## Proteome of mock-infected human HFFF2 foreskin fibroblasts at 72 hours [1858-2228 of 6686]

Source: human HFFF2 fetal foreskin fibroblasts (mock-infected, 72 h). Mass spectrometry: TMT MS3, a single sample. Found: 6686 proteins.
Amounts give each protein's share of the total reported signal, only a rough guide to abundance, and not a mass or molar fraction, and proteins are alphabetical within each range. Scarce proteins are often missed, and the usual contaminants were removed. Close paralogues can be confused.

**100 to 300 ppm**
ABI1 (Abl interactor 1); ACAD11 (Acyl-CoA dehydrogenase family member 11); ACBD3 (Golgi resident protein GCP60); ACTR10 (Actin-related protein 10); ADAM10 (Disintegrin and metalloproteinase domain-containing protein 10); ADI1 (Acireductone dioxygenase); ADRM1 (Proteasomal ubiquitin receptor ADRM1); AFG2A (ATPase family gene 2 protein homolog A); AGO2 (Protein argonaute-2); AGPS (Alkyldihydroxyacetonephosphate synthase, peroxisomal); AIMP2 (Aminoacyl tRNA synthase complex-interacting multifunctional protein 2); ALDH3A2 (Aldehyde dehydrogenase family 3 member A2); ALDH6A1 (Methylmalonate-semialdehyde/malonate-semialdehyde dehydrogenase [acylating], mitochondrial); ALDOC (Fructose-bisphosphate aldolase C); ANK1 (Ankyrin-1); ANKLE2 (Ankyrin repeat and LEM domain-containing protein 2).
ANKMY2 (Ankyrin repeat and MYND domain-containing protein 2); ANXA3 (Annexin A3); AP2S1 (AP-2 complex subunit sigma); AQR (RNA helicase aquarius); ARFGAP1 (ADP-ribosylation factor GTPase-activating protein 1); ARHGEF11 (Rho guanine nucleotide exchange factor 11); ARID1A (AT-rich interactive domain-containing protein 1A); ARL3 (ADP-ribosylation factor-like protein 3); ARL8A (ADP-ribosylation factor-like protein 8A); ARMCX1 (Armadillo repeat-containing X-linked protein 1); ARMCX3 (Armadillo repeat-containing X-linked protein 3); ASAH1 (Acid ceramidase); ASAP1 (Arf-GAP with SH3 domain, ANK repeat and PH domain-containing protein 1); ATAD1 (Outer mitochondrial transmembrane helix translocase); ATAD3A (ATPase family AAA domain-containing protein 3A); ATP6V0A1 (V-type proton ATPase 116 kDa subunit a 1).
ATP6V1H (V-type proton ATPase subunit H); BAIAP2 (BAR/IMD domain-containing adapter protein 2); BCAP29 (B-cell receptor-associated protein 29); BCL2L13 (Bcl-2-like protein 13); BLVRA (Biliverdin reductase A); BOD1L1 (Biorientation of chromosomes in cell division protein 1-like 1); BPHL (Serine hydrolase BPHL); BPNT2 (Golgi-resident adenosine 3',5'-bisphosphate 3'-phosphatase); BPTF (Nucleosome-remodeling factor subunit BPTF); BRIX1 (Ribosome biogenesis protein BRX1 homolog); BROX (BRO1 domain-containing protein BROX); BTAF1 (TATA-binding protein-associated factor 172); CASK (Peripheral plasma membrane protein CASK); CBS (Cystathionine beta-synthase); CCDC25 (Coiled-coil domain-containing protein 25); CCDC47 (PAT complex subunit CCDC47).
CCDC93 (Coiled-coil domain-containing protein 93); CD81 (CD81 antigen); CDK5RAP3 (CDK5 regulatory subunit-associated protein 3); CEBPZ (CCAAT/enhancer-binding protein zeta); CELF1 (CUGBP Elav-like family member 1); CERCAM (Inactive glycosyltransferase 25 family member 3); CERT1 (Ceramide transfer protein); CHERP (Calcium homeostasis endoplasmic reticulum protein); CHMP1A (Charged multivesicular body protein 1a); CIP2A (Protein CIP2A); CLINT1 (Clathrin interactor 1); CMTR1 (Cap-specific mRNA (nucleoside-2'-O-)-methyltransferase 1); COG7 (Conserved oligomeric Golgi complex subunit 7); COL18A1 (Collagen alpha-1(XVIII) chain); COPS6 (COP9 signalosome complex subunit 6); COX5A (Cytochrome c oxidase subunit 5A, mitochondrial).
CPSF6 (Cleavage and polyadenylation specificity factor subunit 6); CRIM1 (Cysteine-rich motor neuron 1 protein); CRKL (Crk-like protein); CTBP1 (C-terminal-binding protein 1); CTNNBL1 (Beta-catenin-like protein 1); CTR9 (RNA polymerase-associated protein CTR9 homolog); CYB5R1 (NADH-cytochrome b5 reductase 1); CYP51A1 (Lanosterol 14-alpha demethylase); DCLK1 (Serine/threonine-protein kinase DCLK1); DCTN4 (Dynactin subunit 4); DDAH1 (N(G),N(G)-dimethylarginine dimethylaminohydrolase 1); DDX50 (ATP-dependent RNA helicase DDX50); DDX54 (ATP-dependent RNA helicase DDX54); DDX56 (Probable ATP-dependent RNA helicase DDX56); DENND4C (DENN domain-containing protein 4C); DENR (Density-regulated protein).
DGKA (Diacylglycerol kinase alpha); DHCR24 (Delta(24)-sterol reductase); DHRS4 (Dehydrogenase/reductase SDR family member 4); DHX30 (ATP-dependent RNA helicase DHX30); DHX38 (Pre-mRNA-splicing factor ATP-dependent RNA helicase PRP16); DIP2B (Disco-interacting protein 2 homolog B); DLGAP4 (Disks large-associated protein 4); DNAJB4 (DnaJ homolog subfamily B member 4); DNAJC2 (DnaJ homolog subfamily C member 2); DNMT1 (DNA (cytosine-5)-methyltransferase 1); DPP7 (Dipeptidyl peptidase 2); EFR3A (Protein EFR3 homolog A); EHHADH (Peroxisomal bifunctional enzyme); EIF4A2 (Eukaryotic initiation factor 4A-II); ELOB (Elongin-B); ELOC (Elongin-C).
ELP2 (Elongator complex protein 2); EMC1 (ER membrane protein complex subunit 1); EML2 (Echinoderm microtubule-associated protein-like 2); ENG (Endoglin); EPB41L3 (Band 4.1-like protein 3); ERGIC1 (Endoplasmic reticulum-Golgi intermediate compartment protein 1); ERGIC3 (Endoplasmic reticulum-Golgi intermediate compartment protein 3); ERH (Enhancer of rudimentary homolog); ERO1A (ERO1-like protein alpha); FAF2 (FAS-associated factor 2); FBXO22 (F-box only protein 22); FNBP1 (Formin-binding protein 1); FRYL (Protein furry homolog-like); GALM (Galactose mutarotase); GALNS (N-acetylgalactosamine-6-sulfatase); GBP2 (Guanylate-binding protein 2).
GDF15 (Growth/differentiation factor 15); GFM1 (Elongation factor G, mitochondrial); GLUL (Glutamine synthetase); GNB2 (Guanine nucleotide-binding protein G(I)/G(S)/G(T) subunit beta-2); GNG12 (Guanine nucleotide-binding protein G(I)/G(S)/G(O) subunit gamma-12); GNPAT (Dihydroxyacetone phosphate acyltransferase); GORASP2 (Golgi reassembly-stacking protein 2); GRIPAP1 (GRIP1-associated protein 1); GRN (Progranulin); GTPBP1 (GTP-binding protein 1); GYG1 (Glycogenin-1); GYS1 (Glycogen [starch] synthase, muscle); H1-0 (Histone H1.0); H2AX (Histone H2AX); HADH (Hydroxyacyl-coenzyme A dehydrogenase, mitochondrial); HDAC1 (Histone deacetylase 1).
HDGFL3 (Hepatoma-derived growth factor-related protein 3); HIP1 (Huntingtin-interacting protein 1); HIP1R (Huntingtin-interacting protein 1-related protein); HM13 (Signal peptide peptidase); HMBS (Porphobilinogen deaminase); HMGN1 (Non-histone chromosomal protein HMG-14); HMOX2 (Heme oxygenase 2); HNRNPLL (Heterogeneous nuclear ribonucleoprotein L-like); HOMER3 (Homer protein homolog 3); HSPA4L (Heat shock 70 kDa protein 4L); HTRA1 (Serine protease HTRA1); IFIT1 (Antiviral innate immune response effector IFIT1); IFT27 (Intraflagellar transport protein 27 homolog); IMPA1 (Inositol monophosphatase 1); INA (Alpha-internexin); IPO4 (Importin-4).
IST1 (IST1 homolog); ISYNA1 (Inositol-3-phosphate synthase 1); JAM3 (Junctional adhesion molecule C); KIF3B (Kinesin-like protein KIF3B); KPNA5 (Importin subunit alpha-6); LBR (Delta(14)-sterol reductase LBR); LEMD3 (Inner nuclear membrane protein Man1); LIMD2 (LIM domain-containing protein 2); LIMS2 (LIM and senescent cell antigen-like-containing domain protein 2); LMAN2L (VIP36-like protein); LPIN1 (Phosphatidate phosphatase LPIN1); LYPLA2 (Acyl-protein thioesterase 2); LZIC (Protein LZIC); M6PR (Cation-dependent mannose-6-phosphate receptor); MAB21L1 (Putative nucleotidyltransferase MAB21L1); MACROH2A2 (Core histone macro-H2A.2).
MAP2K1 (Dual specificity mitogen-activated protein kinase kinase 1); MAP4K5 (Mitogen-activated protein kinase kinase kinase kinase 5); MAPRE2 (Microtubule-associated protein RP/EB family member 2); MCM3AP (Germinal-center associated nuclear protein); MCM7 (DNA replication licensing factor MCM7); MFN2 (Mitofusin-2); MGST1 (Microsomal glutathione S-transferase 1); MOB1B (MOB kinase activator 1B); MOSPD2 (Motile sperm domain-containing protein 2); MRPL3 (Large ribosomal subunit protein uL3m); MRPL37 (Large ribosomal subunit protein mL37); MRPL38 (Large ribosomal subunit protein mL38); MRPL39 (Large ribosomal subunit protein mL39); MRPL48 (Large ribosomal subunit protein mL48); MRPS26 (Small ribosomal subunit protein mS26); MTCH2 (Mitochondrial carrier homolog 2).
MTCL1 (Microtubule cross-linking factor 1); MTMR6 (Phosphatidylinositol-3,5-bisphosphate 3-phosphatase MTMR6); MTR (Methionine synthase); MVD (Diphosphomevalonate decarboxylase); NAA10 (N-alpha-acetyltransferase 10); NAE1 (NEDD8-activating enzyme E1 regulatory subunit); NAGK (N-acetyl-D-glucosamine kinase); NAPRT (Nicotinate phosphoribosyltransferase); NAV1 (Neuron navigator 1); NAXE (NAD(P)H-hydrate epimerase); NCLN (BOS complex subunit NCLN); NDRG1 (Protein NDRG1); NDUFA9 (NADH dehydrogenase [ubiquinone] 1 alpha subcomplex subunit 9, mitochondrial); NDUFB10 (NADH dehydrogenase [ubiquinone] 1 beta subcomplex subunit 10); NDUFV2 (NADH dehydrogenase [ubiquinone] flavoprotein 2, mitochondrial); NEFM (Neurofilament medium polypeptide).
NF2 (Merlin); NFKB2 (Nuclear factor NF-kappa-B p100 subunit); NIT2 (Omega-amidase NIT2); NMD3 (60S ribosomal export protein NMD3); NRIP1 (Nuclear receptor-interacting protein 1); NSDHL (Sterol-4-alpha-carboxylate 3-dehydrogenase, decarboxylating); NT5DC1 (5'-nucleotidase domain-containing protein 1); NT5DC2 (5'-nucleotidase domain-containing protein 2); NUDT9 (ADP-ribose pyrophosphatase, mitochondrial); NUFIP2 (FMR1-interacting protein NUFIP2); NUP160 (Nuclear pore complex protein Nup160); NUP50 (Nuclear pore complex protein Nup50); OCIAD1 (OCIA domain-containing protein 1); OS9 (Protein OS-9); OSBPL8 (Oxysterol-binding protein-related protein 8); PAK1 (Serine/threonine-protein kinase PAK 1).
PARN (Poly(A)-specific ribonuclease PARN); PCCA (Propionyl-CoA carboxylase alpha chain, mitochondrial); PCM1 (Pericentriolar material 1 protein); PCNP (PEST proteolytic signal-containing nuclear protein); PDE4DIP (Myomegalin); PDP1 ([Pyruvate dehydrogenase [acetyl-transferring]]-phosphatase 1, mitochondrial); PDXDC1 (Pyridoxal-dependent decarboxylase domain-containing protein 1); PFDN6 (Prefoldin subunit 6); PGM2L1 (Glucose 1,6-bisphosphate synthase); PGRMC1 (Membrane-associated progesterone receptor component 1); PHF3 (PHD finger protein 3); PIEZO1 (Piezo-type mechanosensitive ion channel component 1); PIGS (GPI-anchor transamidase component PIGS); PIGT (GPI-anchor transamidase component PIGT); PIP4K2A (Phosphatidylinositol 5-phosphate 4-kinase type-2 alpha); PKN1 (Serine/threonine-protein kinase N1).
PLEKHA2 (Pleckstrin homology domain-containing family A member 2); PLEKHA5 (Pleckstrin homology domain-containing family A member 5); PLPP3 (Phospholipid phosphatase 3); POFUT1 (GDP-fucose protein O-fucosyltransferase 1); POLDIP3 (Polymerase delta-interacting protein 3); PPAT (Amidophosphoribosyltransferase); PPCS (Phosphopantothenate--cysteine ligase); PPIL1 (Peptidyl-prolyl cis-trans isomerase-like 1); PPL (Periplakin); PPM1G (Protein phosphatase 1G); PPP1CB (Serine/threonine-protein phosphatase PP1-beta catalytic subunit); PPP1R10 (Serine/threonine-protein phosphatase 1 regulatory subunit 10); PPP6R3 (Serine/threonine-protein phosphatase 6 regulatory subunit 3); PRCP (Lysosomal Pro-X carboxypeptidase); PRDX4 (Peroxiredoxin-4); PREPL (Prolyl endopeptidase-like).
PRKACA (cAMP-dependent protein kinase catalytic subunit alpha); PRKCD (Protein kinase C delta type); PRNP (Major prion protein); PRPF19 (Pre-mRNA-processing factor 19); PRPF4 (U4/U6 small nuclear ribonucleoprotein Prp4); PRPSAP2 (Phosphoribosyl pyrophosphate synthase-associated protein 2); PRRC2B (Protein PRRC2B); PSMB1 (Proteasome subunit beta type-1); PSTPIP2 (Proline-serine-threonine phosphatase-interacting protein 2); PTCD3 (Small ribosomal subunit protein mS39); PTGES3 (Prostaglandin E synthase 3); PTMA (Prothymosin alpha); PUM1 (Pumilio homolog 1); RAB1B (Ras-related protein Rab-1B); RAB34 (Ras-related protein Rab-34); RAB5C (Ras-related protein Rab-5C).
RABGGTA (Geranylgeranyl transferase type-2 subunit alpha); RAF1 (RAF proto-oncogene serine/threonine-protein kinase); RANBP3 (Ran-binding protein 3); RASA2 (Ras GTPase-activating protein 2); RBBP4 (Histone-binding protein RBBP4); RBBP6 (E3 ubiquitin-protein ligase RBBP6); RBMS1 (RNA-binding motif, single-stranded-interacting protein 1); RETSAT (All-trans-retinol 13,14-reductase); RND3 (Rho-related GTP-binding protein RhoE); RNF20 (E3 ubiquitin-protein ligase BRE1A); RNF40 (E3 ubiquitin-protein ligase BRE1B); RP2 (Protein XRP2); RPAP3 (RNA polymerase II-associated protein 3); RPL22 (Large ribosomal subunit protein eL22); RPL35 (Large ribosomal subunit protein uL29); RPL38 (Large ribosomal subunit protein eL38).
RPS15 (Small ribosomal subunit protein uS19); RRAS2 (Ras-related protein R-Ras2); RRP1B (Ribosomal RNA processing protein 1 homolog B); SAFB2 (Scaffold attachment factor B2); SAMM50 (Sorting and assembly machinery component 50 homolog); SARS2 (Serine--tRNA ligase, mitochondrial); SCPEP1 (Retinoid-inducible serine carboxypeptidase); SCUBE3 (Signal peptide, CUB and EGF-like domain-containing protein 3); SEC62 (Translocation protein SEC62); SEMA3B (Semaphorin-3B); SF1 (Splicing factor 1); SF3A2 (Splicing factor 3A subunit 2); SGPL1 (Sphingosine-1-phosphate lyase 1); SGTA (Small glutamine-rich tetratricopeptide repeat-containing protein alpha); SGTB (Small glutamine-rich tetratricopeptide repeat-containing protein beta); SH2D4A (SH2 domain-containing protein 4A).
SH3GLB2 (Endophilin-B2); SKIC8 (Superkiller complex protein 8); SLC25A10 (Uncharacterized protein); SLC25A20 (Mitochondrial carnitine/acylcarnitine carrier protein); SLC25A6 (ADP/ATP translocase 3); SLC2A1 (Solute carrier family 2, facilitated glucose transporter member 1); SLC44A2 (Choline transporter-like protein 2); SLC6A6 (Sodium- and chloride-dependent taurine transporter); SMAD4 (Mothers against decapentaplegic homolog 4); SMG1 (Serine/threonine-protein kinase SMG1); SMS (Spermine synthase); SNRNP40 (U5 small nuclear ribonucleoprotein 40 kDa protein); SNRPA1 (U2 small nuclear ribonucleoprotein A'); SNRPD2 (Small nuclear ribonucleoprotein Sm D2); SNW1 (SNW domain-containing protein 1); SNX27 (Sorting nexin-27).
SNX5 (Sorting nexin-5); SPTBN2 (Spectrin beta chain, non-erythrocytic 2); SRGAP2 (SLIT-ROBO Rho GTPase-activating protein 2); SRR (Serine racemase); SRSF10 (Serine/arginine-rich splicing factor 10); SRSF2 (Serine/arginine-rich splicing factor 2); STAMBP (STAM-binding protein); STAT6 (Signal transducer and activator of transcription 6); STK25 (Serine/threonine-protein kinase 25); STRN (Striatin); STUB1 (E3 ubiquitin-protein ligase CHIP); STX4 (Syntaxin-4); STXBP1 (Syntaxin-binding protein 1); SUMF2 (Inactive C-alpha-formylglycine-generating enzyme 2); SYNC (Syncoilin); TAOK3 (Serine/threonine-protein kinase TAO3).
TAX1BP3 (Tax1-binding protein 3); TBCE (Tubulin-specific chaperone E); TBCEL (Tubulin-specific chaperone cofactor E-like protein); TBL1X (F-box-like/WD repeat-containing protein TBL1X); TBL3 (Transducin beta-like protein 3); THUMPD1 (THUMP domain-containing protein 1); TIAL1 (Nucleolysin TIAR); TMED4 (Transmembrane emp24 domain-containing protein 4); TMED5 (Transmembrane emp24 domain-containing protein 5); TMED9 (Transmembrane emp24 domain-containing protein 9); TMEM119 (Transmembrane protein 119); TOMM40 (Mitochondrial import receptor subunit TOM40 homolog); TOR1AIP2 (Torsin-1A-interacting protein 2); TRIM21 (E3 ubiquitin-protein ligase TRIM21); TRIM5 (Tripartite motif-containing protein 5); TRIP4 (Activating signal cointegrator 1).
TRMT10C (tRNA methyltransferase 10 homolog C); TSG101 (Tumor susceptibility gene 101 protein); TSNAX (Translin-associated protein X); TSR1 (Pre-rRNA-processing protein TSR1 homolog); TTC27 (Tetratricopeptide repeat protein 27); TUBGCP2 (Gamma-tubulin complex component 2); TXNDC12 (Thioredoxin domain-containing protein 12); U2AF1 (Splicing factor U2AF 35 kDa subunit); UBA5 (Ubiquitin-like modifier-activating enzyme 5); UBE2K (Ubiquitin-conjugating enzyme E2 K); UBE3A (Ubiquitin-protein ligase E3A); UBQLN2 (Ubiquilin-2); UBXN1 (UBX domain-containing protein 1); UMPS (Uridine 5'-monophosphate synthase); UPF2 (Regulator of nonsense transcripts 2); UQCRB (Cytochrome b-c1 complex subunit 7).
USP48 (Ubiquitin carboxyl-terminal hydrolase 48); UTP11 (Probable U3 small nucleolar RNA-associated protein 11); UTP15 (U3 small nucleolar RNA-associated protein 15 homolog); VAT1L (Synaptic vesicle membrane protein VAT-1 homolog-like); VPS16 (Vacuolar protein sorting-associated protein 16 homolog); VPS26A (Vacuolar protein sorting-associated protein 26A); VPS35L (VPS35 endosomal protein-sorting factor-like); VPS45 (Vacuolar protein sorting-associated protein 45); WAPL (Wings apart-like protein homolog); WDR11 (WD repeat-containing protein 11); WDR3 (WD repeat-containing protein 3); WFS1 (Wolframin); XAB2 (Pre-mRNA-splicing factor SYF1); XPO7 (Exportin-7); ZC2HC1A (Zinc finger C2HC domain-containing protein 1A); ZC3H15 (Zinc finger CCCH domain-containing protein 15).
ZNF326 (DBIRD complex subunit ZNF326); ZNF622 (Cytoplasmic 60S subunit biogenesis factor ZNF622); ZNFX1 (NFX1-type zinc finger-containing protein 1).